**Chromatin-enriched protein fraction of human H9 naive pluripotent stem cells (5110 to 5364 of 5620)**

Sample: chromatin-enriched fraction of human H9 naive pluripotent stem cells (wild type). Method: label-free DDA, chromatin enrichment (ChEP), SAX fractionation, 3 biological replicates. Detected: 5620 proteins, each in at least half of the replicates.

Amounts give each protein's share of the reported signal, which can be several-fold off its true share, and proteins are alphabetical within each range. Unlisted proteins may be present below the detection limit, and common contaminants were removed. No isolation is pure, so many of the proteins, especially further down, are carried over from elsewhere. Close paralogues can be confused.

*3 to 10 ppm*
ABCC1 (Multidrug resistance-associated protein 1) [P33527]: known location: cell membrane and basolateral cell membrane; ACBD7 (Acyl-CoA-binding domain-containing protein 7) [Q8N6N7]; AFF4 (AF4/FMR2 family member 4) [Q9UHB7]: known location: nucleus and chromosome; AIFM2 (Ferroptosis suppressor protein 1) [Q9BRQ8]: known location: lipid droplet and cell membrane; AKAP13 (A-kinase anchor protein 13) [Q12802]: known location: cytoplasm and cytosol; ALDH4A1 (Delta-1-pyrroline-5-carboxylate dehydrogenase, mitochondrial) [P30038]: known location: mitochondrion; ALG11 (GDP-Man:Man(3)GlcNAc(2)-PP-Dol alpha-1,2-mannosyltransferase) [Q2TAA5]: known location: endoplasmic reticulum; ALG8 (Dolichyl pyrophosphate Glc1Man9GlcNAc2 alpha-1,3-glucosyltransferase) [Q9BVK2]: known location: endoplasmic reticulum; AMFR (E3 ubiquitin-protein ligase AMFR) [Q9UKV5]: known location: endoplasmic reticulum; AMPD2 (AMP deaminase 2) [Q01433]; ANO10 (Anoctamin-10) [Q9NW15]: known location: cell membrane; AP4M1 (AP-4 complex subunit mu-1) [O00189]: known location: Golgi and early endosome; ARFRP1 (ADP-ribosylation factor-related protein 1) [Q13795]: known location: Golgi; ARHGAP11A (Rho GTPase-activating protein 11A) [Q6P4F7]: known location: nucleus; ARL8B (ADP-ribosylation factor-like protein 8B) [Q9NVJ2]: known location: late endosome membrane and lysosome; ASL (Argininosuccinate lyase) [P04424]; ASPM (Abnormal spindle-like microcephaly-associated protein) [Q8IZT6]: known location: cytoplasm and cytoskeleton; ATP5MG (ATP synthase F(0) complex subunit g, mitochondrial) [O75964]: known location: mitochondrion; ATP6AP1 (V-type proton ATPase subunit S1) [Q15904]: known location: endoplasmic reticulum and cytoplasmic vesicle; ATPAF2 (ATP synthase mitochondrial F1 complex assembly factor 2) [Q8N5M1]: known location: mitochondrion; B4GALT7 (Beta-1,4-galactosyltransferase 7) [Q9UBV7]: known location: Golgi; B7ZB27 (cDNA, FLJ79391, highly similar to DNA topoisomerase 2-beta (EC 5.99.1.3)); BAZ2B (Bromodomain adjacent to zinc finger domain protein 2B) [Q9UIF8]: known location: nucleus; BCL7B (B-cell CLL/lymphoma 7 protein family member B) [Q9BQE9].
BCLAF3 (BCLAF1 and THRAP3 family member 3) [A2AJT9]: known location: mitochondrion; BRCA2 (Breast cancer type 2 susceptibility protein) [P51587]: known location: nucleus and cytoplasm; BRF1 (Transcription factor IIIB 90 kDa subunit) [Q92994]: known location: nucleus; BRMS1 (Breast cancer metastasis-suppressor 1) [Q9HCU9]: known location: nucleus and cytoplasm; C19orf47 (Uncharacterized protein C19orf47) [Q8N9M1]; C9orf140 (Chromosome 9 open reading frame 140, isoform CRA_a) [A0A024R8I8]; CACUL1 (CDK2-associated and cullin domain-containing protein 1) [Q86Y37]; CCDC186 (Coiled-coil domain-containing protein 186) [Q7Z3E2]; CCDC71L (Coiled-coil domain-containing protein 71L) [Q8N9Z2]; CCNC (Cyclin-C) [P24863]: known location: nucleus; CDCA3 (Cell division cycle-associated protein 3) [Q99618]: known location: cytoplasm and cytosol; CENPA (Histone H3-like centromeric protein A) [P49450]: known location: nucleus and chromosome; CENPN (Centromere protein N) [Q96H22]: known location: nucleus and chromosome; CEP350 (Centrosome-associated protein 350) [Q5VT06]: known location: cytoplasm and cytoskeleton; CHD3 (Chromodomain-helicase-DNA-binding protein 3) [Q12873]: known location: nucleus and pml body; CIAO3 (Cytosolic iron-sulfur assembly component 3) [Q9H6Q4]; CLU (Clusterin) [P10909]: known location: secreted and cytoplasm; COL4A1/COL4A5 (Collagen alpha-1(IV) chain) [P02462]: known location: secreted and extracellular space; CRABP1 (Cellular retinoic acid-binding protein 1) [P29762]: known location: cytoplasm; CREB1 (Cyclic AMP-responsive element-binding protein 1) [P16220]: known location: nucleus; CYB5R4 (Cytochrome b5 reductase 4) [Q7L1T6]: known location: endoplasmic reticulum; DCAF16 (DDB1- and CUL4-associated factor 16) [Q9NXF7]: known location: nucleus; DCTD (Deoxycytidylate deaminase) [P32321]; DDHD1 (Phospholipase DDHD1) [Q8NEL9]: known location: cytoplasm.
DHRS1 (Dehydrogenase/reductase SDR family member 1) [Q96LJ7]: known location: endoplasmic reticulum; DOCK1 (Dedicator of cytokinesis protein 1) [Q14185]: known location: cytoplasm and membrane; DTL (Denticleless protein homolog) [Q9NZJ0]: known location: nucleus and cytoplasm; DYNC2H1 (Cytoplasmic dynein 2 heavy chain 1) [Q8NCM8]: known location: cytoplasm and cytoskeleton; E2F7 (Transcription factor E2F7) [Q96AV8]: known location: nucleus; EGLN1 (Egl nine homolog 1) [Q9GZT9]: known location: cytoplasm and nucleus; EIF4E3 (Eukaryotic translation initiation factor 4E type 3) [Q8N5X7]; ELMO2 (Engulfment and cell motility protein 2) [Q96JJ3]: known location: cytoplasm and cytosol; EML1 (Echinoderm microtubule-associated protein-like 1) [O00423]: known location: cytoplasm and perinuclear region; ERCC6 (DNA excision repair protein ERCC-6) [Q03468]: known location: nucleus and chromosome; FA2H (Fatty acid 2-hydroxylase) [Q7L5A8]: known location: endoplasmic reticulum and microsome membrane; FAM107B (Protein FAM107B) [Q9H098]; FANCE (Fanconi anemia group E protein) [Q9HB96]: known location: nucleus; FASTKD1 (FAST kinase domain-containing protein 1, mitochondrial) [Q53R41]: known location: mitochondrion; FBXO45 (F-box/SPRY domain-containing protein 1) [P0C2W1]: known location: secreted and postsynaptic cell membrane; FECH (Ferrochelatase, mitochondrial) [P22830]: known location: mitochondrion; FILIP1 (Filamin-A-interacting protein 1) [Q7Z7B0]: known location: cytoplasm and cytoskeleton; FLYWCH1 (FLYWCH-type zinc finger-containing protein 1) [Q4VC44]: known location: nucleus and chromosome; FLYWCH2 (FLYWCH family member 2) [Q96CP2]; FOXP4 (Forkhead box protein P4) [Q8IVH2]: known location: nucleus; FUT8 (Alpha-(1,6)-fucosyltransferase) [Q9BYC5]: known location: Golgi; FYTTD1 (UAP56-interacting factor) [Q96QD9]: known location: nucleus and nucleoplasm; GCA (Grancalcin) [P28676]: known location: cytoplasm and cytoplasmic granule membrane; GFPT2 (Glutamine--fructose-6-phosphate aminotransferase [isomerizing] 2) [O94808].
GLT8D1 (Glycosyltransferase 8 domain-containing protein 1) [Q68CQ7]: known location: membrane; GNAI1 (Guanine nucleotide-binding protein G(i) subunit alpha-1) [P63096]: known location: nucleus and cytoplasm; GNG10 (Guanine nucleotide-binding protein G(I)/G(S)/G(O) subunit gamma-10) [P50151]: known location: cell membrane; GNG5 (Guanine nucleotide-binding protein G(I)/G(S)/G(O) subunit gamma-5) [P63218]: known location: cell membrane; GTF3A (Transcription factor IIIA) [Q92664]: known location: nucleus; GTSF1 (Gametocyte-specific factor 1) [Q8WW33]: known location: cytoplasm; GXYLT1 (Glucoside xylosyltransferase 1) [Q4G148]: known location: membrane; GZF1 (GDNF-inducible zinc finger protein 1) [Q9H116]: known location: cytoplasm and nucleus; HAPSTR1 (HUWE1-associated protein modifying stress responses 1) [Q14CZ0]: known location: nucleus and cytoplasm; HARS2 (Histidine--tRNA ligase, mitochondrial) [P49590]: known location: mitochondrion; HCLS1 (Hematopoietic lineage cell-specific protein) [P14317]: known location: membrane and cytoplasm; HECTD4 (Probable E3 ubiquitin-protein ligase HECTD4) [Q9Y4D8]: known location: membrane; HEXD (Hexosaminidase D) [Q8WVB3]: known location: cytoplasm and nucleus; HMG20B (SWI/SNF-related matrix-associated actin-dependent regulator of chromatin subfamily E member 1-related) [Q9P0W2]: known location: nucleus and chromosome; HPCAL1/HPCA (Hippocalcin-like protein 1) [P37235]: known location: membrane; ICMT (Protein-S-isoprenylcysteine O-methyltransferase) [O60725]: known location: endoplasmic reticulum; IFT172 (Intraflagellar transport protein 172 homolog) [Q9UG01]: known location: cell projection and cilium; IFT56 (Intraflagellar transport protein 56) [A0AVF1]: known location: cell projection and cilium; IFT70B (Intraflagellar transport protein 70B) [Q8N4P2]: known location: cell projection and cilium; IFT74 (Intraflagellar transport protein 74 homolog) [Q96LB3]: known location: cell projection and cilium; IGSF1 (Immunoglobulin superfamily member 1) [Q8N6C5]: known location: membrane and secreted; IMPACT (Protein IMPACT) [Q9P2X3]: known location: cytoplasm; INPP5K (Inositol polyphosphate 5-phosphatase K) [Q9BT40]: known location: endoplasmic reticulum and cytoplasm; ISCU (Iron-sulfur cluster assembly enzyme ISCU) [Q9H1K1]: known location: mitochondrion and cytoplasm.
KBTBD4 (Kelch repeat and BTB domain-containing protein 4) [Q9NVX7]; KCTD10 (BTB/POZ domain-containing adapter for CUL3-mediated RhoA degradation protein 3) [Q9H3F6]: known location: nucleus; KIF16B (Kinesin-like protein KIF16B) [Q96L93]: known location: cytoplasm and cytoskeleton; KLF17 (Krueppel-like factor 17) [Q5JT82]: known location: nucleus; KLHDC2 (Kelch domain-containing protein 2) [Q9Y2U9]: known location: nucleus; KSR1 (Kinase suppressor of Ras 1) [Q8IVT5]: known location: cytoplasm and membrane; LARGE2 (Xylosyl- and glucuronyltransferase LARGE2) [Q8N3Y3]: known location: Golgi; LRIG2 (Leucine-rich repeats and immunoglobulin-like domains protein 2) [O94898]: known location: cell membrane and cytoplasm; LRP6 (Low-density lipoprotein receptor-related protein 6) [O75581]: known location: cell membrane and endoplasmic reticulum; LRRC8D (Volume-regulated anion channel subunit LRRC8D) [Q7L1W4]: known location: cell membrane and endoplasmic reticulum; LYSMD1 (LysM and putative peptidoglycan-binding domain-containing protein 1) [Q96S90]; MAP3K7 (Mitogen-activated protein kinase kinase kinase 7) [O43318]: known location: cytoplasm and cell membrane; MAP9 (Microtubule-associated protein 9) [Q49MG5]: known location: cytoplasm and cytoskeleton; MARK3 (MAP/microtubule affinity-regulating kinase 3) [P27448]: known location: cell membrane and cell projection; MED31 (Mediator of RNA polymerase II transcription subunit 31) [Q9Y3C7]: known location: nucleus; METTL26 (Methyltransferase-like 26) [Q96S19]; METTL5 (rRNA N(6)-adenosine-methyltransferase METTL5) [Q9NRN9]: known location: nucleus and presynapse; MEX3C (RNA-binding E3 ubiquitin-protein ligase MEX3C) [Q5U5Q3]: known location: cytoplasm and nucleus; MICU2 (Calcium uptake protein 2, mitochondrial) [Q8IYU8]: known location: mitochondrion; MMP14 (Matrix metalloproteinase-14) [P50281]: known location: cell membrane and melanosome; MPND (MPN domain-containing protein) [Q8N594]; MRM3 (rRNA methyltransferase 3, mitochondrial) [Q9HC36]: known location: mitochondrion; MRPL13 (Large ribosomal subunit protein uL13m) [Q9BYD1]: known location: mitochondrion; MRPS25 (Small ribosomal subunit protein mS25) [P82663]: known location: mitochondrion.
MSANTD2 (Myb/SANT-like DNA-binding domain-containing protein 2) [Q6P1R3]; MT1F (Metallothionein-1F) [P04733]; MT2A (Metallothionein-2) [P02795]; MTPAP (Poly(A) RNA polymerase, mitochondrial) [Q9NVV4]: known location: cytoplasm and mitochondrion; MTRR (Methionine synthase reductase) [Q9UBK8]: known location: cytoplasm; MYO9A (Unconventional myosin-IXa) [B2RTY4]: known location: membrane and cytoplasm; N4BP3 (NEDD4-binding protein 3) [O15049]: known location: cytoplasmic vesicle and cell projection; NAA38 (N-alpha-acetyltransferase 38, NatC auxiliary subunit) [Q9BRA0]: known location: cytoplasm and nucleus; NDUFA2 (NADH dehydrogenase [ubiquinone] 1 alpha subcomplex subunit 2) [O43678]: known location: mitochondrion; NDUFB6 (NADH dehydrogenase [ubiquinone] 1 beta subcomplex subunit 6) [O95139]: known location: mitochondrion; NECTIN2 (Nectin-2) [Q92692]: known location: cell membrane; NIPSNAP2 (Protein NipSnap homolog 2) [O75323]: known location: mitochondrion; NOTCH3 (Neurogenic locus notch homolog protein 3) [Q9UM47]: known location: cell membrane and nucleus; ODF2 (Outer dense fiber protein 2) [Q5BJF6]: known location: cytoplasm and cytoskeleton; OGDHL (2-oxoglutarate dehydrogenase-like, mitochondrial) [Q9ULD0]: known location: mitochondrion; PALD1 (Paladin) [Q9ULE6]: known location: cytoplasm and cytosol; PAN3 (PAN2-PAN3 deadenylation complex subunit PAN3) [Q58A45]: known location: cytoplasm and p-body; PCCA (Propionyl-CoA carboxylase alpha chain, mitochondrial) [P05165]: known location: mitochondrion; PCGF2 (Polycomb group RING finger protein 2) [P35227]: known location: nucleus; PHF20L1 (PHD finger protein 20-like protein 1) [A8MW92]: known location: nucleus; PIGO (GPI ethanolamine phosphate transferase 3, catalytic subunit) [Q8TEQ8]: known location: endoplasmic reticulum; PIK3C2B (Phosphatidylinositol 4-phosphate 3-kinase C2 domain-containing subunit beta) [O00750]: known location: microsome and cell membrane; PIK3CA (Phosphatidylinositol 4,5-bisphosphate 3-kinase catalytic subunit alpha isoform) [P42336]; PIPOX (Peroxisomal sarcosine oxidase) [Q9P0Z9]: known location: peroxisome.
PNMA5 (Paraneoplastic antigen-like protein 5) [Q96PV4]: known location: nucleus; POGLUT2 (Protein O-glucosyltransferase 2) [Q6UW63]: known location: endoplasmic reticulum; POLE4 (DNA polymerase epsilon subunit 4) [Q9NR33]: known location: nucleus; POLM (DNA-directed DNA/RNA polymerase mu) [Q9NP87]: known location: nucleus; POLR1H (DNA-directed RNA polymerase I subunit RPA12) [Q9P1U0]: known location: nucleus and nucleolus; POLR2M (DNA-directed RNA polymerase II subunit GRINL1A) [P0CAP2]: known location: nucleus; POLR3K (DNA-directed RNA polymerase III subunit RPC10) [Q9Y2Y1]: known location: nucleus; PPDPF (Pancreatic progenitor cell differentiation and proliferation factor) [Q9H3Y8]; PPP1R12C (Protein phosphatase 1 regulatory subunit 12C) [Q9BZL4]: known location: cytoplasm and cytoskeleton; PPP1R14B (Protein phosphatase 1 regulatory subunit 14B) [Q96C90]: known location: cytoplasm; PRAG1 (Inactive tyrosine-protein kinase PRAG1) [Q86YV5]: known location: cytoplasm and cell junction; PRDM2 (PR domain zinc finger protein 2) [Q13029]: known location: nucleus; PRODH (Proline dehydrogenase 1, mitochondrial) [O43272]: known location: mitochondrion; PTMA (Prothymosin alpha) [P06454]: known location: nucleus; PWWP3A (PWWP domain-containing DNA repair factor 3A) [Q2TAK8]: known location: nucleus; Q6ZN96 (cDNA FLJ16308 fis, clone PUAEN2006335); Q96DP0 (cDNA FLJ31479 fis, clone NT2NE2001634, moderately similar to NADH-UBIQUINONE OXIDOREDUCTASE 9 KD SUBUNIT (EC 1.6.5.3)); QDPR (Dihydropteridine reductase) [P09417]; RABEPK (Rab9 effector protein with kelch motifs) [Q7Z6M1]: known location: cytoplasm and endosome membrane; RABGAP1L (Rab GTPase-activating protein 1-like) [Q5R372]: known location: cytoplasmic vesicle and early endosome; RALGAPA1 (Ral GTPase-activating protein subunit alpha-1) [Q6GYQ0]: known location: cytoplasm and nucleus; RBM4B (RNA-binding protein 4B) [Q9BQ04]: known location: nucleus and nucleolus; RC3H1 (Roquin-1) [Q5TC82]: known location: cytoplasm and p-body; RDH14 (Retinol dehydrogenase 14) [Q9HBH5].
RETSAT (All-trans-retinol 13,14-reductase) [Q6NUM9]: known location: endoplasmic reticulum; RFT1 (Man(5)GlcNAc(2)-PP-dolichol translocation protein RFT1) [Q96AA3]: known location: endoplasmic reticulum; RNF4 (E3 ubiquitin-protein ligase RNF4) [P78317]: known location: cytoplasm and nucleus; RNF7 (RING-box protein 2) [Q9UBF6]: known location: cytoplasm and nucleus; RNF8 (E3 ubiquitin-protein ligase RNF8) [O76064]: known location: nucleus and cytoplasm; RPAIN (RPA-interacting protein) [Q86UA6]: known location: cytoplasm and nucleus; SBF2 (Myotubularin-related protein 13) [Q86WG5]: known location: cytoplasm and perinuclear region; SDE2 (Splicing regulator SDE2) [Q6IQ49]: known location: nucleus and cytoplasm; SEC11C (Signal peptidase complex catalytic subunit SEC11C) [Q9BY50]: known location: endoplasmic reticulum; SEC61A2 (Protein transport protein Sec61 subunit alpha isoform 2) [Q9H9S3]: known location: endoplasmic reticulum; SELENBP1 (Methanethiol oxidase) [Q13228]: known location: nucleus and cytoplasm; SENP1 (Sentrin-specific protease 1) [Q9P0U3]: known location: nucleus and cytoplasm; SERGEF (Secretion-regulating guanine nucleotide exchange factor) [Q9UGK8]: known location: cytoplasm and nucleus; SESN2 (Sestrin-2) [P58004]: known location: cytoplasm; SETMAR (Histone-lysine N-methyltransferase SETMAR) [Q53H47]: known location: nucleus and chromosome; SH2B1 (SH2B adapter protein 1) [Q9NRF2]: known location: cytoplasm and membrane; SH3D19 (SH3 domain-containing protein 19) [Q5HYK7]: known location: cytoplasm and nucleus; SHROOM3 (Protein Shroom3) [Q8TF72]: known location: cell junction and adherens junction; SLC12A4 (Solute carrier family 12 member 4) [Q9UP95]: known location: cell membrane; SLC12A9 (Solute carrier family 12 member 9) [Q9BXP2]: known location: cell membrane and lysosome; SNAPC3 (snRNA-activating protein complex subunit 3) [Q92966]: known location: nucleus; SNAPC4 (snRNA-activating protein complex subunit 4) [Q5SXM2]: known location: nucleus; SNX33 (Sorting nexin-33) [Q8WV41]: known location: cytoplasm and cytosol; SORL1 (Sortilin-related receptor) [Q92673]: known location: Golgi and endosome membrane.
SORT1 (Sortilin) [Q99523]: known location: Golgi and endosome membrane; SOS1 (Son of sevenless homolog 1) [Q07889]; SOX4 (Transcription factor SOX-4) [Q06945]: known location: nucleus; SP3 (Transcription factor Sp3) [Q02447]: known location: nucleus and pml body; SPRYD7 (SPRY domain-containing protein 7) [Q5W111]; SRCIN1 (SRC kinase signaling inhibitor 1) [Q9C0H9]: known location: cytoplasm and cytoskeleton; STAT6 (Signal transducer and activator of transcription 6) [P42226]: known location: cytoplasm and nucleus; STK36 (Serine/threonine-protein kinase 36) [Q9NRP7]: known location: cytoplasm and nucleus; STX17 (Syntaxin-17) [P56962]: known location: endoplasmic reticulum and smooth endoplasmic reticulum membrane; SUV39H2 (Histone-lysine N-methyltransferase SUV39H2) [Q9H5I1]: known location: nucleus and chromosome; TACC1 (Transforming acidic coiled-coil-containing protein 1) [O75410]: known location: cytoplasm and nucleus; TAF1A (TATA box-binding protein-associated factor RNA polymerase I subunit A) [Q15573]: known location: nucleus and nucleolus; TAF9B (Transcription initiation factor TFIID subunit 9B) [Q9HBM6]: known location: nucleus; TBC1D1 (TBC1 domain family member 1) [Q86TI0]: known location: nucleus; TCF12 (Transcription factor 12) [Q99081]: known location: nucleus; THAP4 (Peroxynitrite isomerase THAP4) [Q8WY91]: known location: cytoplasm and nucleus; THEM6 (Protein THEM6) [Q8WUY1]: known location: secreted; TMEM161A (Transmembrane protein 161A) [Q9NX61]: known location: membrane; TMEM30A (Cell cycle control protein 50A) [Q9NV96]: known location: membrane and cell membrane; TNRC6B (Trinucleotide repeat-containing gene 6B protein) [Q9UPQ9]: known location: cytoplasm and p-body; TOR1B (Torsin-1B) [O14657]: known location: endoplasmic reticulum and nucleus; TOR3A (Torsin-3A) [Q9H497]: known location: cytoplasm and endoplasmic reticulum; TRABD (TraB domain-containing protein) [Q9H4I3]; TRANK1 (TPR and ankyrin repeat-containing protein 1) [O15050].
TRIM8 (E3 ubiquitin-protein ligase TRIM8) [Q9BZR9]: known location: cytoplasm and nucleus; TRPC4AP (Short transient receptor potential channel 4-associated protein) [Q8TEL6]: known location: cytoplasm and perinuclear region; TSEN2 (tRNA-splicing endonuclease subunit Sen2) [Q8NCE0]: known location: nucleus and nucleolus; TTC7A (Tetratricopeptide repeat protein 7A) [Q9ULT0]: known location: cytoplasm and cell membrane; TTYH3 (Protein tweety homolog 3) [Q9C0H2]: known location: cell membrane; TUBGCP5 (Gamma-tubulin complex component 5) [Q96RT8]: known location: cytoplasm and cytoskeleton; TXN2 (Thioredoxin, mitochondrial) [Q99757]: known location: mitochondrion; UBL5 (Ubiquitin-like protein 5) [Q9BZL1]: known location: cytoplasm and nucleus; UQCC1 (Ubiquinol-cytochrome c reductase complex assembly factor 1) [Q9NVA1]: known location: mitochondrion and cytoplasmic vesicle; USP37 (Ubiquitin carboxyl-terminal hydrolase 37) [Q86T82]: known location: nucleus and chromosome; VPS72 (Vacuolar protein sorting-associated protein 72 homolog) [Q15906]: known location: nucleus; WDFY3 (WD repeat and FYVE domain-containing protein 3) [Q8IZQ1]: known location: nucleus and cytoplasm; WDR25 (WD repeat-containing protein 25) [Q64LD2]; WDR45 (WD repeat domain phosphoinositide-interacting protein 4) [Q9Y484]: known location: preautophagosomal structure and cytoplasm; WNK3 (Serine/threonine-protein kinase WNK3) [Q9BYP7]: known location: cytoplasm; WWC2 (Protein WWC2) [Q6AWC2]: known location: cytoplasm and cytosol; XPR1 (Solute carrier family 53 member 1) [Q9UBH6]: known location: cell membrane; YIF1B (Protein YIF1B) [Q5BJH7]: known location: endoplasmic reticulum and Golgi; ZBED5 (Zinc finger BED domain-containing protein 5) [Q49AG3]; ZBTB33 (Transcriptional regulator Kaiso) [Q86T24]: known location: nucleus and cytoplasm; ZCRB1 (Zinc finger CCHC-type and RNA-binding motif-containing protein 1) [Q8TBF4]: known location: nucleus and nucleoplasm; ZDHHC13 (Palmitoyltransferase ZDHHC13) [Q8IUH4]: known location: Golgi and cytoplasmic vesicle membrane; ZDHHC5 (Palmitoyltransferase ZDHHC5) [Q9C0B5]: known location: cell membrane and synapse; ZFP36L2 (mRNA decay activator protein ZFP36L2) [P47974]: known location: nucleus and cytoplasm.
ZFP82 (Zinc finger protein 82 homolog) [Q8N141]: known location: nucleus; ZFX/ZFY (Zinc finger X-chromosomal protein) [P17010]: known location: nucleus; ZFYVE1 (Zinc finger FYVE domain-containing protein 1) [Q9HBF4]: known location: Golgi and endoplasmic reticulum; ZNF101 (Zinc finger protein 101) [Q8IZC7]: known location: nucleus; ZNF134 (Zinc finger protein 134) [P52741]: known location: nucleus; ZNF146 (Zinc finger protein OZF) [Q15072]: known location: nucleus; ZNF219 (Zinc finger protein 219) [Q9P2Y4]: known location: nucleus; ZNF3 (Zinc finger protein 3) [P17036]: known location: nucleus; ZNF432 (Zinc finger protein 432) [O94892]: known location: nucleus; ZNF483 (Zinc finger protein 483) [Q8TF39]: known location: nucleus; ZNF525 (Zinc finger protein 525) [Q8N782]: known location: nucleus; ZNF625 (Zinc finger protein 625) [Q96I27]: known location: nucleus; ZNF737 (Zinc finger protein 737) [O75373]: known location: nucleus; ZNHIT3 (Zinc finger HIT domain-containing protein 3) [Q15649]: known location: cytoplasm and nucleus; ZSCAN21 (Zinc finger and SCAN domain-containing protein 21) [Q9Y5A6]: known location: nucleus.